## Transmembrane protein (At3g28720) in Arabidopsis thaliana

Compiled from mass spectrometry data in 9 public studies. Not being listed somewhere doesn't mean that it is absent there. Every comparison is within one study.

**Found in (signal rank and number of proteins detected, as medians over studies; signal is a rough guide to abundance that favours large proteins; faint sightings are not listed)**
• cultured cells: no. 1300 of 4700 (2 studies, 1000 to 1700)
• seed: no. 1900 of 7800 (1 study)
• root: no. 2500 of 6600 (3 studies, 2000 to 3000)
• leaf epidermis: no. 2400 of 3700 (1 study)

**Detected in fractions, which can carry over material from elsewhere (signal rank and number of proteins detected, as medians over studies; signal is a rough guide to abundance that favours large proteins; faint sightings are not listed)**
• seed, polysomes: no. 760 of 5300 (1 study)
• seed, monosomes: no. 1000 of 6300 (1 study)
• root, plasma membrane: no. 1300 of 4800 (1 study)

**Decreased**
• imbibed (48 h) vs after-ripened seeds, monosomal fraction [seeds of Arabidopsis thaliana accession Col-0]: 3.4-fold (n=3)
• imbibed (48 h) vs after-ripened seeds, monosomal fraction [seeds of Arabidopsis thaliana accession Cvi-0]: 2.6-fold (n=3)